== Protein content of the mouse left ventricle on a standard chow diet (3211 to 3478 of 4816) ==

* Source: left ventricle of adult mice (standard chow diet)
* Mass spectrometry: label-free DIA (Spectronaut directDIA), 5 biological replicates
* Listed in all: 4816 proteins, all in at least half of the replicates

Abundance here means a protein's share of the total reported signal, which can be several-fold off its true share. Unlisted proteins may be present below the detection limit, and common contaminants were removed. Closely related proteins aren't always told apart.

Col4a6 (Collagen, type IV, alpha 6): 4.1 ppm; Prpsap2 (Phosphoribosyl pyrophosphate synthase-associated protein 2): 4.1 ppm; Ltf (Lactotransferrin): 4.1 ppm; Chkb (Choline/ethanolamine kinase): 4.1 ppm; Atp6v1d (V-type proton ATPase subunit D): 4.1 ppm; Orm2 (Alpha-1-acid glycoprotein 2): 4.1 ppm; Uqcc5 (Ubiquinol-cytochrome c reductase complex assembly factor 5): 4.1 ppm; Pacs1 (Phosphofurin acidic cluster sorting protein 1): 4.1 ppm; Ufsp2 (Ufm1-specific protease 2): 4.1 ppm; Lyve1 (Lymphatic vessel endothelial hyaluronic acid receptor 1): 4.1 ppm; Commd3 (COMM domain-containing protein 3): 4.1 ppm; Bicd2 (Protein bicaudal D homolog 2): 4.1 ppm; Sec24b (SEC24 homolog B, COPII coat complex component): 4.1 ppm; Son (Protein SON): 4.1 ppm; Bola2 (BolA-like protein 2): 4.1 ppm.
Atp2b4 (Plasma membrane calcium-transporting ATPase 4): 4.1 ppm; Lsm12 (Protein LSM12): 4.1 ppm; Nsun2 (RNA cytosine C(5)-methyltransferase NSUN2): 4.1 ppm; Abcb1a (ATP-dependent translocase ABCB1): 4.1 ppm; Abcg2 (Broad substrate specificity ATP-binding cassette transporter ABCG2): 4.1 ppm; Tmem106b (Transmembrane protein 106B): 4.1 ppm; Ankrd13a (Ankyrin repeat domain-containing protein 13A): 4.1 ppm; Exog (Nuclease EXOG, mitochondrial): 4.1 ppm; Ptdss2 (Phosphatidylserine synthase 2): 4.1 ppm; Cbr3 (Carbonyl reductase [NADPH] 3): 4.1 ppm; Tapt1 (Transmembrane anterior posterior transformation protein 1): 4.1 ppm; Arfgef2 (Brefeldin A-inhibited guanine nucleotide-exchange protein 2): 4.1 ppm; Mtif3 (Translation initiation factor IF-3, mitochondrial): 4.1 ppm; Mapk9 (Mitogen-activated protein kinase 9): 4.1 ppm; Smim26 (Gene model 561, (NCBI)): 4.1 ppm.
Rnaset2a/Rnaset2b (Ribonuclease T2-A): 4.1 ppm; D2hgdh (D-2-hydroxyglutarate dehydrogenase, mitochondrial): 4.1 ppm; Txndc15 (Thioredoxin domain-containing protein 15): 4.1 ppm; Nipsnap3b (Protein NipSnap homolog 3B): 4.1 ppm; Rilpl1 (RILP-like protein 1): 4 ppm; Fnta (Protein farnesyltransferase/geranylgeranyltransferase type-1 subunit alpha): 4 ppm; Mapk12 (Mitogen-activated protein kinase 12): 4 ppm; Slc44a1 (Choline transporter-like protein 1): 4 ppm; Meak7 (MTOR-associated protein MEAK7): 4 ppm; Pde2a (cGMP-dependent 3',5'-cyclic phosphodiesterase): 4 ppm; Usp28 (Ubiquitin carboxyl-terminal hydrolase 28): 4 ppm; Slfn5 (Schlafen family member 5): 4 ppm; Cnst (Consortin): 4 ppm; Srp68 (Signal recognition particle subunit SRP68): 4 ppm; Pdgfrb (Platelet-derived growth factor receptor beta): 4 ppm.
Arl2 (ADP-ribosylation factor-like protein 2): 4 ppm; Eif4ebp1 (Eukaryotic translation initiation factor 4E-binding protein 1): 4 ppm; Tkt (Transketolase): 4 ppm; Fry (Protein furry homolog): 4 ppm; Cmas (N-acylneuraminate cytidylyltransferase): 4 ppm; Ugdh (UDP-glucose 6-dehydrogenase): 4 ppm; Dusp28 (Dual specificity phosphatase 28): 4 ppm; Xrcc6 (X-ray repair cross-complementing protein 6): 4 ppm; Txnrd3 (Thioredoxin reductase 3): 4 ppm; Tmem161a (Transmembrane protein 161A): 3.9 ppm; Antkmt (Adenine nucleotide translocase lysine N-methyltransferase): 3.9 ppm; Snrpc (U1 small nuclear ribonucleoprotein C): 3.9 ppm; Azgp1 (Zinc-alpha-2-glycoprotein): 3.9 ppm; Tkfc (Triokinase/FMN cyclase): 3.9 ppm; Jchain (Immunoglobulin J chain): 3.9 ppm.
Tmem135 (Transmembrane protein 135): 3.9 ppm; Glyr1 (Cytokine-like nuclear factor N-PAC): 3.9 ppm; Dnajb12 (DnaJ homolog subfamily B member 12): 3.9 ppm; Plaat3 (Phospholipase A and acyltransferase 3): 3.9 ppm; Pelo (Protein pelota homolog): 3.9 ppm; Pde1c (Dual specificity calcium/calmodulin-dependent 3',5'-cyclic nucleotide phosphodiesterase 1C): 3.9 ppm; Git1 (ARF GTPase-activating protein GIT1): 3.9 ppm; Psme3 (Proteasome activator complex subunit 3): 3.9 ppm; Exoc8 (Exocyst complex component 8): 3.9 ppm; Smc3 (Structural maintenance of chromosomes protein 3): 3.9 ppm; Ppfibp1 (Liprin-beta-1): 3.8 ppm; Zc3h15 (Zinc finger CCCH domain-containing protein 15): 3.8 ppm; Hspa13 (Heat shock 70 kDa protein 13): 3.8 ppm; Fuca2 (Plasma alpha-L-fucosidase): 3.8 ppm; Cpn2 (Carboxypeptidase N subunit 2): 3.8 ppm.
Mcf2l (Mcf.2 transforming sequence-like): 3.8 ppm; Sf3b6 (Splicing factor 3B subunit 6): 3.8 ppm; Rcn3 (Reticulocalbin-3): 3.8 ppm; Limd1 (LIM domain-containing protein 1): 3.8 ppm; Use1 (Vesicle transport protein USE1): 3.8 ppm; Mmgt1 (ER membrane protein complex subunit 5): 3.8 ppm; Lrp1 (Prolow-density lipoprotein receptor-related protein 1): 3.8 ppm; Arhgef12 (Rho guanine nucleotide exchange factor 12): 3.8 ppm; Pctp (Phosphatidylcholine transfer protein): 3.8 ppm; Jak1 (Tyrosine-protein kinase JAK1): 3.8 ppm; Psmg1 (Proteasome assembly chaperone 1): 3.8 ppm; Icam1 (Intercellular adhesion molecule 1): 3.8 ppm; Ogfr (Opioid growth factor receptor): 3.8 ppm; Tex2 (Testis-expressed protein 2): 3.8 ppm; Ptprm (Receptor-type tyrosine-protein phosphatase mu): 3.8 ppm.
Manba (Beta-mannosidase): 3.8 ppm; Ncbp2as2 (Ncbp2 antisense 2 (head to head)): 3.8 ppm; F11r (Junctional adhesion molecule A): 3.8 ppm; Wdr77 (Methylosome protein WDR77): 3.8 ppm; Isoc2b (Isochorismatase domain-containing protein 2B): 3.8 ppm; Sh3gl1 (Endophilin-A2): 3.8 ppm; Magt1 (Dolichyl-diphosphooligosaccharide--protein glycosyltransferase subunit MAGT1): 3.8 ppm; Sts (Steryl-sulfatase): 3.7 ppm; Niban2 (Protein Niban 2): 3.7 ppm; Gid8 (Glucose-induced degradation protein 8 homolog): 3.7 ppm; Tmem41b (Transmembrane protein 41B): 3.7 ppm; Umps (Uridine 5'-monophosphate synthase): 3.7 ppm; Tbc1d9b (TBC1 domain family member 9B): 3.7 ppm; Srp72 (Signal recognition particle subunit SRP72): 3.7 ppm; Lamtor2 (Ragulator complex protein LAMTOR2): 3.7 ppm.
Rbfox2 (RNA binding protein fox-1 homolog 2): 3.7 ppm; Pxn (Paxillin): 3.7 ppm; Gns (N-acetylglucosamine-6-sulfatase): 3.7 ppm; Sgpl1 (Sphingosine-1-phosphate lyase 1): 3.7 ppm; Smarca5 (SWI/SNF-related matrix-associated actin-dependent regulator of chromatin subfamily A member 5): 3.7 ppm; Hbs1l (HBS1-like protein): 3.7 ppm; Sf3b5 (Splicing factor 3B subunit 5): 3.7 ppm; Gng11 (Guanine nucleotide-binding protein G(I)/G(S)/G(O) subunit gamma-11): 3.7 ppm; Arhgef6 (Rho guanine nucleotide exchange factor 6): 3.7 ppm; Chid1 (Chitinase domain-containing protein 1): 3.7 ppm; Tbc1d15 (TBC1 domain family member 15): 3.7 ppm; C7 (Complement component C7): 3.7 ppm; Chd4 (Chromodomain-helicase-DNA-binding protein 4): 3.7 ppm; Naa10 (N-alpha-acetyltransferase 10): 3.7 ppm; Tbc1d24 (TBC1 domain family member 24): 3.7 ppm.
Jam3 (Junctional adhesion molecule C): 3.7 ppm; Gstm4 (Glutathione S-transferase Mu 4): 3.7 ppm; Cers2 (Ceramide synthase 2): 3.7 ppm; Mical1 ([F-actin]-monooxygenase MICAL1): 3.7 ppm; Umad1 (UMAP1-MVP12 associated (UMA) domain containing 1): 3.7 ppm; Dmpk (Myotonin-protein kinase): 3.7 ppm; Gabarapl2 (Gamma-aminobutyric acid receptor-associated protein-like 2): 3.6 ppm; Necap1 (Adaptin ear-binding coat-associated protein 1): 3.6 ppm; Pde3a (cGMP-inhibited 3',5'-cyclic phosphodiesterase 3A): 3.6 ppm; Pgam5 (Serine/threonine-protein phosphatase PGAM5, mitochondrial): 3.6 ppm; Agpat2 (1-acyl-sn-glycerol-3-phosphate acyltransferase beta): 3.6 ppm; Erbin (Erbin): 3.6 ppm; Qtrt1 (Queuine tRNA-ribosyltransferase catalytic subunit 1): 3.6 ppm; Serpind1 (Heparin cofactor 2): 3.6 ppm; Sh2b1 (SH2B adapter protein 1): 3.6 ppm.
Klc2 (Kinesin light chain): 3.6 ppm; Ermp1 (Endoplasmic reticulum metallopeptidase 1): 3.6 ppm; Fubp3 (Far upstream element (FUSE) binding protein 3): 3.6 ppm; Dgke (Diacylglycerol kinase epsilon): 3.6 ppm; Rab3gap1 (Rab3 GTPase-activating protein catalytic subunit): 3.6 ppm; Smu1 (WD40 repeat-containing protein SMU1): 3.6 ppm; Ap3s2 (AP-3 complex subunit sigma-2): 3.6 ppm; Otulin (Ubiquitin thioesterase otulin): 3.6 ppm; B4gat1 (Beta-1,4-glucuronyltransferase 1): 3.6 ppm; Pet100 (Protein PET100 homolog, mitochondrial): 3.6 ppm; Slc28a2 (Sodium/nucleoside cotransporter 2): 3.6 ppm; Ntaq1 (Protein N-terminal glutamine amidohydrolase): 3.6 ppm; Egfr (Epidermal growth factor receptor): 3.6 ppm; Pds5b (Sister chromatid cohesion protein PDS5 homolog B): 3.6 ppm; Lrba (LPS-responsive beige-like anchor): 3.6 ppm.
Ubxn6 (UBX domain-containing protein 6): 3.6 ppm; Rmnd1 (Required for meiotic nuclear division protein 1 homolog): 3.6 ppm; Pcna (Proliferating cell nuclear antigen): 3.6 ppm; Sun1 (SUN domain-containing protein 1): 3.6 ppm; Akt1 (RAC-alpha serine/threonine-protein kinase): 3.6 ppm; Vps35l (VPS35 endosomal protein-sorting factor-like): 3.6 ppm; Sdsl (Serine dehydratase-like): 3.6 ppm; Aqp7 (Aquaporin-7): 3.6 ppm; Pgs1 (CDP-diacylglycerol--glycerol-3-phosphate 3-phosphatidyltransferase, mitochondrial): 3.6 ppm; Igha (Immunoglobulin heavy constant alpha): 3.6 ppm; Fmnl1 (Formin-like protein 1): 3.6 ppm; Ipo9 (Importin-9): 3.6 ppm; Inpp4a (phosphatidylinositol-3,4-bisphosphate 4-phosphatase): 3.6 ppm; Mrpl10 (Large ribosomal subunit protein uL10m): 3.6 ppm; Cbx5 (Chromobox protein homolog 5): 3.6 ppm.
Cradd (Death domain-containing protein CRADD): 3.6 ppm; Csk (Tyrosine-protein kinase CSK): 3.6 ppm; Alpk2 (Alpha-protein kinase 2): 3.6 ppm; Itgav (Integrin alpha-V): 3.6 ppm; Elmod2 (ELMO domain-containing protein 2): 3.5 ppm; Oxr1 (Oxidation resistance protein 1): 3.5 ppm; Bclaf1 (Bcl-2-associated transcription factor 1): 3.5 ppm; Lgalsl (Galectin-related protein): 3.5 ppm; Thyn1 (Thymocyte nuclear protein 1): 3.5 ppm; Ctsh (Pro-cathepsin H): 3.5 ppm; Dctpp1 (dCTP pyrophosphatase 1): 3.5 ppm; Tnpo2 (Transportin-2): 3.5 ppm; Fasn (Fatty acid synthase): 3.5 ppm; Eef1e1 (Eukaryotic translation elongation factor 1 epsilon-1): 3.5 ppm; Hmgcs2 (Hydroxymethylglutaryl-CoA synthase, mitochondrial): 3.5 ppm.
Gpat3 (Glycerol-3-phosphate acyltransferase 3): 3.5 ppm; Pf4 (Platelet factor 4): 3.5 ppm; Stard7 (StAR-related lipid transfer protein 7, mitochondrial): 3.5 ppm; Sf3b4 (Splicing factor 3B subunit 4): 3.5 ppm; Sec61b (Protein transport protein Sec61 subunit beta): 3.5 ppm; Pkn2 (Serine/threonine-protein kinase N2): 3.5 ppm; Ntmt1 (N-terminal Xaa-Pro-Lys N-methyltransferase 1): 3.5 ppm; Abi3bp (ABI family member 3 binding protein): 3.5 ppm; Pcm1 (Pericentriolar material 1 protein): 3.5 ppm; Insr (Insulin receptor): 3.5 ppm; Sec16a (Protein transport protein Sec16A): 3.5 ppm; Hif1an (Hypoxia-inducible factor 1-alpha inhibitor): 3.5 ppm; Cox10 (Protoheme IX farnesyltransferase, mitochondrial): 3.5 ppm; Phykpl (5-phosphohydroxy-L-lysine phospho-lyase): 3.5 ppm; Smarcc2 (SWI/SNF complex subunit SMARCC2): 3.5 ppm.
Gmppa (Mannose-1-phosphate guanylyltransferase regulatory subunit alpha): 3.5 ppm; Abi1 (Abl interactor 1): 3.5 ppm; Stx6 (Syntaxin-6): 3.5 ppm; Enoph1 (Enolase-phosphatase E1): 3.4 ppm; Prkaa1 (5'-AMP-activated protein kinase catalytic subunit alpha-1): 3.4 ppm; Gbp9 (Guanylate-binding protein 9): 3.4 ppm; Stam (Signal transducing adapter molecule 1): 3.4 ppm; Fbln2 (Fibulin-2): 3.4 ppm; Lpin1 (Phosphatidate phosphatase LPIN1): 3.4 ppm; Pde4a (3',5'-cyclic-AMP phosphodiesterase 4A): 3.4 ppm; Prpf40a (Pre-mRNA-processing factor 40 homolog A): 3.4 ppm; Ptgs1 (Prostaglandin G/H synthase 1): 3.4 ppm; Rufy1 (RUN and FYVE domain-containing protein 1): 3.4 ppm; Ctss (Cathepsin S): 3.4 ppm; Dnajc7 (DnaJ homolog subfamily C member 7): 3.4 ppm.
Usp7 (Ubiquitin carboxyl-terminal hydrolase 7): 3.4 ppm; Arl1 (ADP-ribosylation factor-like protein 1): 3.4 ppm; Rnf14 (E3 ubiquitin-protein ligase RNF14): 3.4 ppm; Ube2g2 (Ubiquitin-conjugating enzyme E2 G2): 3.4 ppm; Borcs7 (BLOC-1-related complex subunit 7): 3.4 ppm; Dip2c (Dip2c protein): 3.4 ppm; Rmdn2 (Regulator of microtubule dynamics protein 2): 3.4 ppm; Naaa (N-acylethanolamine-hydrolyzing acid amidase): 3.4 ppm; Cnot1 (CCR4-NOT transcription complex subunit 1): 3.4 ppm; Abcd2 (ATP-binding cassette sub-family D member 2): 3.4 ppm; Rap2c (Ras-related protein Rap-2c): 3.3 ppm; Srp19 (Signal recognition particle 19 kDa protein): 3.3 ppm; Atp13a1 (Endoplasmic reticulum transmembrane helix translocase): 3.3 ppm; Mto1 (5-taurinomethyluridine-[tRNA] synthase subunit MTO1, mitochondrial): 3.3 ppm; Acat2 (Acetyl-CoA acetyltransferase, cytosolic): 3.3 ppm.
Csnk1d (Casein kinase I isoform delta): 3.3 ppm; Lonp2 (Lon protease homolog 2, peroxisomal): 3.3 ppm; Dmtn (Dematin): 3.3 ppm; Golgb1 (Golgin B1): 3.3 ppm; Tfb1m (Dimethyladenosine transferase 1, mitochondrial): 3.3 ppm; Tgfb1i1 (Transforming growth factor beta-1-induced transcript 1 protein): 3.3 ppm; BC004004 (Bombesin receptor-activated protein C6orf89 homolog): 3.3 ppm; Parp1 (Poly [ADP-ribose] polymerase): 3.3 ppm; Rnmt (mRNA cap guanine-N(7) methyltransferase): 3.3 ppm; Nudcd3 (NudC domain-containing protein 3): 3.3 ppm; Ggps1 (Geranylgeranyl pyrophosphate synthase): 3.3 ppm; Baz1b (Tyrosine-protein kinase BAZ1B): 3.3 ppm; Osbpl11 (Oxysterol-binding protein-related protein 11): 3.3 ppm; Raph1 (Ras association (RalGDS/AF-6) and pleckstrin homology domains 1): 3.3 ppm; Pym1 (Partner of Y14 and mago): 3.3 ppm.
Nolc1 (Nucleolar and coiled-body phosphoprotein 1): 3.3 ppm; Setd7 (Histone-lysine N-methyltransferase SETD7): 3.3 ppm; Luc7l3 (Luc7-like protein 3): 3.3 ppm; Ergic1 (Endoplasmic reticulum-Golgi intermediate compartment protein 1): 3.3 ppm; Nubp1 (Cytosolic Fe-S cluster assembly factor NUBP1): 3.3 ppm; Abcc4 (ATP-binding cassette sub-family C member 4): 3.3 ppm; Sfxn1 (Sideroflexin-1): 3.3 ppm; Atp1a4 (Sodium/potassium-transporting ATPase subunit alpha-4): 3.3 ppm; Mrpl20 (Large ribosomal subunit protein bL20m): 3.3 ppm; Dnajc4 (DnaJ homolog subfamily C member 4): 3.2 ppm; Nubp2 (Cytosolic Fe-S cluster assembly factor NUBP2): 3.2 ppm; Lrrc40 (Leucine-rich repeat-containing protein 40): 3.2 ppm; Cox11 (Cytochrome c oxidase assembly protein COX11, mitochondrial): 3.2 ppm; Fbxo7 (F-box only protein 7): 3.2 ppm; Spast (Spastin): 3.2 ppm.
Raly (RNA-binding protein Raly): 3.2 ppm; Lxn (Latexin): 3.2 ppm; Pnkp (Bifunctional polynucleotide phosphatase/kinase): 3.2 ppm; Col6a5 (Collagen alpha-5(VI) chain): 3.2 ppm; Pcbp4 (Poly(rC)-binding protein 4): 3.2 ppm; H6pd (GDH/6PGL endoplasmic bifunctional protein): 3.2 ppm; Lcn2 (Neutrophil gelatinase-associated lipocalin): 3.2 ppm; Acbd5 (Acyl-CoA-binding domain-containing protein 5): 3.2 ppm; Ddo (D-aspartate oxidase): 3.2 ppm; Pus1 (Pseudouridylate synthase 1 homolog): 3.2 ppm; Cfhr4 (Complement factor H-related 4): 3.2 ppm; Gpx8 (Probable glutathione peroxidase 8): 3.2 ppm; Cryl1 (Lambda-crystallin homolog): 3.2 ppm.